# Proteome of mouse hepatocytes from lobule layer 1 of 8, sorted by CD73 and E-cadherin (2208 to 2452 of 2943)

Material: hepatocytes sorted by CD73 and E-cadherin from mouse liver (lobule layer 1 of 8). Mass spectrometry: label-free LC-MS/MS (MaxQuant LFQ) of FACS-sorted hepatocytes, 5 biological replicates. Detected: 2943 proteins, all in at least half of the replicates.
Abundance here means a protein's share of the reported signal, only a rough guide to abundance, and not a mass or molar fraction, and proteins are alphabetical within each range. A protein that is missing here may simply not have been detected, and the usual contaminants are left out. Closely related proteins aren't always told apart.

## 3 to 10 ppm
RIKEN cDNA 2810021J22 gene (2810021J22Rik) [Q8BIB6]; Phospholipid-transporting ATPase ABCA1 (Abca1) [P41233]; ATP-binding cassette sub-family G member 8 (Abcg8) [Q9DBM0]; Protein ABHD15 (Abhd15) [Q5F2F2]; All-trans-retinol dehydrogenase [NAD(+)] ADH4 (Adh4) [Q9QYY9]; Adenylosuccinate synthetase isozyme 1 (Adss1) [P28650]; AFG1-like ATPase (Afg1l) [Q3V384]; Alpha-amylase 1 (Amy1) [P00687]; Apolipoprotein C-III (Apoc3) [P33622]; PRA1 family protein 3 (Arl6ip5) [Q8R5J9]; Ubiquitin-like modifier-activating enzyme ATG7 (Atg7) [Q9D906]; V-type proton ATPase subunit G 1 (Atp6v1g1) [Q9CR51]; ATP synthase mitochondrial F1 complex assembly factor 2 (Atpaf2) [Q91YY4]; BCL2/adenovirus E1B 19 kDa protein-interacting protein 3 (Bnip3) [O55003]; Mitotic checkpoint protein BUB3 (Bub3) [Q9WVA3]; Calcium-binding protein 39 (Cab39) [Q06138]; Caspase-8 (Casp8) [O89110]; Carbonyl reductase (NADPH) (Cbr1b) [A0A1B0GRG8]; Chromobox protein homolog 3 (Cbx3) [P23198]; Cell cycle and apoptosis regulator protein 2 (Ccar2) [Q8VDP4]; Coiled-coil domain-containing protein 25 (Ccdc25) [Q78PG9].
Coiled-coil domain-containing protein 90B, mitochondrial (Ccdc90b) [Q8C3X2]; Phosphatidate cytidylyltransferase 2 (Cds2) [Q99L43]; Complement factor H (Cfh) [P06909]; Coiled-coil-helix-coiled-coil-helix domain-containing protein 5 (Chchd5) [Q9CQP3]; Calcium homeostasis endoplasmic reticulum protein (Cherp) [Q8CGZ0]; Charged multivesicular body protein 4b (Chmp4b) [Q9D8B3]; Cholinephosphotransferase 1 (Chpt1) [Q8C025]; Chromatin target of PRMT1 protein (Chtop) [Q9CY57]; Probable cytosolic iron-sulfur protein assembly protein CIAO1 (Ciao1) [Q99KN2]; Cytidine monophosphate-N-acetylneuraminic acid hydroxylase (Cmah) [Q61419]; Catechol O-methyltransferase domain-containing protein 1 (Comtd1) [Q8BIG7]; COP9 signalosome complex subunit 5 (Cops5) [O35864]; COP9 signalosome complex subunit 7a (Cops7a) [Q9CZ04]; Atypical kinase COQ8B, mitochondrial (Coq8b) [Q566J8]; Heme A synthase COX15 (Cox15) [Q8BJ03]; Cytochrome c oxidase subunit 7A2-like, mitochondrial (Cox7a2l) [Q61387]; Complement component receptor 1-like protein (Cr1l) [Q64735]; Tyrosine-protein kinase CSK (Csk) [P41241]; Cysteine and glycine-rich protein 3 (Csrp3) [P50462]; Cathepsin O (Ctso) [Q8BM88]; Cullin-2 (Cul2) [Q9D4H8].
Drebrin-like protein (Dbnl) [Q62418]; m7GpppX diphosphatase (Dcps) [Q9DAR7]; RNA helicase (Ddx19b) [Q8R3C7]; ATP-dependent RNA helicase DDX39A (Ddx39a) [Q8VDW0]; Probable ATP-dependent RNA helicase DDX46 (Ddx46) [Q569Z5]; DEP domain-containing mTOR-interacting protein (Deptor) [Q570Y9]; Diacylglycerol O-acyltransferase 1 (Dgat1) [Q9Z2A7]; Dihydroorotate dehydrogenase (quinone), mitochondrial (Dhodh) [O35435]; Dehydrogenase/reductase SDR family member 7 (Dhrs7) [Q9CXR1]; ATP-dependent DNA/RNA helicase DHX36 (Dhx36) [Q8VHK9]; Protein diaphanous homolog 1 (Diaph1) [O08808]; Dystrophin (Dmd) [P11531]; Dynein axonemal heavy chain 12 (Dnah12) [Q3V0Q1]; DnaJ homolog subfamily C member 7 (Dnajc7) [Q9QYI3]; Dolichol-phosphate mannosyltransferase subunit 3 (Dpm3) [Q9D1Q4]; Protein C-mannosyl-transferase DPY19L1 (Dpy19l1) [A6X919]; Protein dpy-30 homolog (Dpy30) [Q99LT0]; Dynein light chain roadblock-type 1 (Dynlrb1) [P62627]; EH domain-containing protein 1 (Ehd1) [Q9WVK4]; Translation initiation factor eIF2B subunit alpha (Eif2b1) [Q99LC8]; Translation initiation factor eIF2B subunit beta (Eif2b2) [Q99LD9].
Translation initiation factor eIF2B subunit gamma (Eif2b3) [B1AUN2]; Translation initiation factor eIF2B subunit delta (Eif2b4) [Q61749]; Very long chain fatty acid elongase 5 (Elovl5) [Q8BHI7]; ER membrane protein complex subunit 10 (Emc10) [Q3TAS6]; ER membrane protein complex subunit 4 (Emc4) [Q9CZX9]; Endoplasmic reticulum lectin 1 (Erlec1) [Q8VEH8]; ERO1-like protein alpha (Ero1a) [Q8R180]; Protein FAM210B, mitochondrial (Fam210b) [Q9D8B6]; Protein FAM25A (Fam25a) [Q8CF02]; Phenylalanine--tRNA ligase, mitochondrial (Fars2) [Q99M01]; Acyl-coenzyme A diphosphatase FITM2 (Fitm2) [P59266]; Ferritin heavy chain (Fth1) [P09528]; Gamma-aminobutyric acid receptor-associated protein (Gabarap) [Q9DCD6]; Non-lysosomal glucosylceramidase (Gba2) [Q69ZF3]; Golgi-specific brefeldin A-resistance guanine nucleotide exchange factor 1 (Gbf1) [Q6DFZ1]; GTP cyclohydrolase 1 (Gch1) [Q05915]; ATPase GET3 (Get3) [O54984]; Ganglioside GM2 activator (Gm2a) [Q60648]; Glia maturation factor beta (Gmfb) [Q9CQI3]; Mannose-1-phosphate guanylyltransferase regulatory subunit alpha (Gmppa) [Q922H4]; Guanine nucleotide-binding protein subunit alpha-13 (Gna13) [P27601].
Guanine nucleotide-binding protein G(I)/G(S)/G(O) subunit gamma-5 (Gng5) [Q80SZ7]; Golgi phosphoprotein 3 (Golph3) [Q9CRA5]; COP9 signalosome complex subunit 1 (Gps1) [Q99LD4]; Gasdermin-A (Gsdma) [Q9EST1]; Gasdermin-D (Gsdmd) [Q9D8T2]; Histidine--tRNA ligase, mitochondrial (Hars2) [Q99KK9]; Hepatoma-derived growth factor-related protein 2 (Hdgfl2) [Q3UMU9]; HEAT repeat-containing protein 1 (Heatr1) [G3X9B1]; Beta-hexosaminidase subunit alpha (Hexa) [P29416]; Adenosine 5'-monophosphoramidase HINT3 (Hint3) [Q9CPS6]; Non-histone chromosomal protein HMG-17 (Hmgn2) [P09602]; Serine protease hepsin (Hpn) [O35453]; Hydroxy-delta-5-steroid dehydrogenase, 3 beta- and steroid delta-isomerase 9 (Hsd3b9) [E9Q007]; Heat shock protein beta-8 (Hspb8) [Q9JK92]; Intercellular adhesion molecule 1 (Icam1) [P13597]; Immediate early response 3-interacting protein 1 (Ier3ip1) [Q9CR20]; Immunoglobulin kappa constant (Igkc) [P01837]; Inosine-5'-monophosphate dehydrogenase 2 (Impdh2) [P24547]; Integrator complex subunit 3 (Ints3) [Q7TPD0]; Iron-sulfur cluster assembly 2 homolog, mitochondrial (Isca2) [Q9DCB8]; Ubiquitin-like protein ISG15 (Isg15) [Q64339].
Integrin alpha-5 (Itga5) [P11688]; Inter-alpha-trypsin inhibitor heavy chain H2 (Itih2) [Q61703]; Kinesin-1 heavy chain (Kif5b) [Q61768]; Trans-L-3-hydroxyproline dehydratase (L3hypdh) [Q9CXA2]; Ragulator complex protein LAMTOR5 (Lamtor5) [Q9D1L9]; La-related protein 4 (Larp4) [Q8BWW4]; LETM1 domain-containing protein 1 (Letmd1) [Q924L1]; Galectin-3-binding protein (Lgals3bp) [Q07797]; Lipoyl synthase, mitochondrial (Lias) [Q99M04]; Putative RNA-binding protein Luc7-like 2 (Luc7l2) [Q7TNC4]; Protein MAL2 (Mal2) [Q8BI08]; Mitochondrial fission factor (Mff) [Q6PCP5]; Glutathione S-transferase 3, mitochondrial (Mgst3) [Q9CPU4]; Neprilysin (Mme) [Q61391]; Molybdenum cofactor sulfurase (Mocos) [Q14CH1]; Motile sperm domain-containing protein 2 (Mospd2) [Q9CWP6]; Putative helicase MOV-10 (Mov10) [P23249]; Large ribosomal subunit protein uL2m (Mrpl2) [Q9D773]; Large ribosomal subunit protein uL30m (Mrpl30) [Q9D7N6]; Large ribosomal subunit protein bL32m (Mrpl32) [Q9DCI9]; Large ribosomal subunit protein mL50 (Mrpl50) [Q8VDT9].
Small ribosomal subunit protein uS10m (Mrps10) [Q80ZK0]; Small ribosomal subunit protein uS14m (Mrps14) [Q9CR88]; Small ribosomal subunit protein bS18m (Mrps18c) [Q8R2L5]; Small ribosomal subunit protein mS33 (Mrps33) [Q9D2R8]; Metastasis-associated protein MTA2 (Mta2) [Q9R190]; Mitochondrial fission process protein 1 (Mtfp1) [Q9CRB8]; Myosin-10 (Myh10) [Q61879]; Myosin-14 (Myh14) [Q6URW6]; N-alpha-acetyltransferase 15, NatA auxiliary subunit (Naa15) [Q80UM3]; N-acetylneuraminate-9-phosphate synthase (Nans) [Q99J77]; N-acetyltransferase 8 (Nat8) [Q9JIY7]; NADH dehydrogenase [ubiquinone] 1 alpha subcomplex assembly factor 3 (Ndufaf3) [Q9JKL4]; NADH dehydrogenase (ubiquinone) complex I, assembly factor 6 (Ndufaf6) [A2AIL4]; Nectin-2 (Nectin2) [P32507]; E3 ubiquitin-protein ligase NEDD4 (Nedd4) [P46935]; Nuclear factor 1 A-type (Nfia/Nfix) [Q02780]; Protein NipSnap homolog 2 (Nipsnap2) [O55126]; Neuroplastin (Nptn) [P97300]; Nardilysin (Nrdc) [Q8BHG1]; 5'(3')-deoxyribonucleotidase, cytosolic type (Nt5c) [Q9JM14]; Nuclear pore complex protein Nup155 (Nup155) [Q99P88].
Nuclear pore complex protein Nup160 (Nup160) [Q9Z0W3]; Nuclear pore complex protein Nup98-Nup96 (Nup98) [Q6PFD9]; Nuclear transport factor 2 (Nutf2) [P61971]; ORM1-like protein 1 (Ormdl1) [Q921I0]; ORM1-like protein 2 (Ormdl2) [Q9CQZ0]; Oxysterol-binding protein 1 (Osbp) [Q3B7Z2]; Serine/threonine-protein kinase OSR1 (Oxsr1) [Q6P9R2]; Platelet-activating factor acetylhydrolase IB subunit alpha2 (Pafah1b2) [Q61206]; Choline-phosphate cytidylyltransferase A (Pcyt1a) [P49586]; Programmed cell death protein 5 (Pdcd5) [P56812]; [Pyruvate dehydrogenase (acetyl-transferring)] kinase isozyme 2, mitochondrial (Pdk2) [Q9JK42]; Peflin (Pef1) [Q8BFY6]; Peroxisomal targeting signal 2 receptor (Pex7) [P97865]; ATP-dependent 6-phosphofructokinase, liver type (Pfkl) [P12382]; PHD finger-like domain-containing protein 5A (Phf5a) [P83870]; Pirin (Pir) [Q9D711]; Pleiotropic regulator 1 (Plrg1) [Q922V4]; Protein PML (Pml) [Q60953]; Serine/threonine-protein phosphatase 6 catalytic subunit (Ppp6c) [Q9CQR6]; Pre-mRNA-processing factor 6 (Prpf6) [Q91YR7]; Prostamide/prostaglandin F synthase (Prxl2b) [Q9DB60].
PC4 and SFRS1-interacting protein (Psip1) [Q99JF8]; Serine/threonine-protein phosphatase 2A activator (Ptpa) [P58389]; Partner of Y14 and mago (Pym1) [Q8CHP5]; Ras-related protein Rab-17 (Rab17) [P35292]; Ras-related protein Rab-35 (Rab35) [Q6PHN9]; Ras-related protein Rab-5B (Rab5b) [P61021]; Ras-related protein Rap-2c (Rap2c/Rap2b) [Q8BU31]; RNA-binding protein 3 (Rbm3) [O89086]; RNA-binding protein 8A (Rbm8a) [Q9CWZ3]; Retinol dehydrogenase 13 (Rdh13) [Q8CEE7]; Retinol dehydrogenase 14 (Rdh14) [Q9ERI6]; Cis-retinol/3alpha hydroxysterol short-chain dehydrogenase-like protein (Rdh16f2) [Q8K3M1]; Ribosomal protein eL22-like 1 (Rpl22l1) [Q9D7S7]; RUS family member 1 (Rusf1) [Q91W34]; Protein S100-A13 (S100a13) [P97352]; Serine--tRNA ligase, mitochondrial (Sars2) [Q9JJL8]; Protein scribble homolog (Scrib) [Q80U72]; Nucleoporin SEH1 (Seh1l) [Q8R2U0]; Septin-10 (Septin10) [Q8C650]; Splicing factor 3A subunit 2 (Sf3a2) [Q62203]; Splicing factor 3B subunit 5 (Sf3b5) [Q923D4].
Splicing factor 3B subunit 6 (Sf3b6) [P59708]; Serine/threonine-protein kinase Sgk2 (Sgk2) [Q9QZS5]; NAD-dependent protein deacetylase sirtuin-2 (Sirt2) [Q8VDQ8]; Peroxisomal membrane protein PMP34 (Slc25a17) [O70579]; Acetyl-coenzyme A transporter 1 (Slc33a1) [Q99J27]; Sodium- and chloride-dependent betaine transporter (Slc6a12) [P31651]; Sodium- and chloride-dependent GABA transporter 2 (Slc6a13) [P31649]; SAFB-like transcription modulator (Sltm) [Q8CH25]; Cyclic GMP-AMP phosphodiesterase SMPDL3A (Smpdl3a) [P70158]; Synaptosomal-associated protein 29 (Snap29) [Q9ERB0]; Sorting nexin-9 (Snx9) [Q91VH2]; 3-oxo-5-alpha-steroid 4-dehydrogenase 1 (Srd5a1) [Q68FF9]; Sorcin (Sri) [Q6P069]; Signal recognition particle 19 kDa protein (Srp19) [Q9D7A6]; Serine/arginine-rich splicing factor 5 (Srsf5) [O35326]; FACT complex subunit SSRP1 (Ssrp1) [Q08943]; Signal transducing adapter molecule 1 (Stam) [P70297]; Stromal interaction molecule 1 (Stim1) [P70302]; Syntaxin-5 (Stx5) [Q8K1E0]; Protein SGT1 homolog (Sugt1) [Q9CX34]; Synaptophysin-like protein 1 (Sypl1) [O09117].
E3 ubiquitin-protein ligase synoviolin (Syvn1) [Q9DBY1]; Transport and Golgi organization 2 homolog (Tango2) [P54797]; Antigen peptide transporter 2 (Tap2) [P36371]; Tubulin-specific chaperone A (Tbca) [P48428]; Transferrin receptor protein 2 (Tfr2) [Q9JKX3]; Mitochondrial import inner membrane translocase subunit Tim29 (Timm29) [Q8BGX2]; TLC domain-containing protein 2 (Tlcd2) [Q8VC26]; TLC domain-containing protein 4 (Tlcd4) [Q8CGF5]; Toll-interacting protein (Tollip) [Q9QZ06]; Mitochondrial import receptor subunit TOM20 homolog (Tomm20) [Q9DCC8]; Mitochondrial import receptor subunit TOM6 homolog (Tomm6) [Q9CQN3]; Translocating chain-associated membrane protein 1 (Tram1) [Q91V04]; Multifunctional methyltransferase subunit TRM112-like protein (Trmt112) [Q9DCG9]; Mitochondrial tRNA-specific 2-thiouridylase 1 (Trmu) [Q9DAT5]; Thioredoxin domain-containing protein 15 (Txndc15) [Q6P6J9]; UDP-N-acetylhexosamine pyrophosphorylase (Uap1) [Q91YN5]; UDP-N-acetylhexosamine pyrophosphorylase-like protein 1 (Uap1l1) [Q3TW96]; Ubiquitin-like modifier-activating enzyme 5 (Uba5) [Q8VE47]; Ubiquitin-conjugating enzyme E2 K (Ube2k) [P61087]; Ubiquitin carboxyl-terminal hydrolase isozyme L3 (Uchl3/Uchl4) [Q9JKB1]; Ubiquitin carboxyl-terminal hydrolase isozyme L5 (Uchl5) [Q9WUP7].
Ubiquitin recognition factor in ER-associated degradation protein 1 (Ufd1) [P70362]; Uridine 5'-monophosphate synthase (Umps) [P13439]; Ubiquitin carboxyl-terminal hydrolase 39 (Usp39) [Q3TIX9]; Protein VAC14 homolog (Vac14) [Q80WQ2]; Synaptic vesicle membrane protein VAT-1 homolog (Vat1) [Q62465]; Vacuole membrane protein 1 (Vmp1) [Q99KU0]; Vacuolar protein sorting-associated protein 4B (Vps4b) [P46467]; Tryptophan--tRNA ligase, cytoplasmic (Wars1) [P32921]; Exportin-1 (Xpo1) [Q6P5F9]; Protein archease (Zbtb8os) [Q505B7]; Zinc finger CCCH domain-containing protein 15 (Zc3h15) [Q3TIV5]; Zinc finger CCCH-type antiviral protein 1 (Zc3hav1) [Q3UPF5]; Zinc finger protein 571 (Zfp790) [Q80ZX2]; Zinc finger protein-like 1 (Zfpl1) [Q9DB43].